CAR 14:3

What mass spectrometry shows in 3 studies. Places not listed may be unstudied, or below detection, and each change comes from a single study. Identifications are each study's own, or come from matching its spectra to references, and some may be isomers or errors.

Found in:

* blood plasma (Mus musculus) | 1 study
* blood serum (Mus musculus) | 1 study
* liver (Rattus norvegicus) | 1 study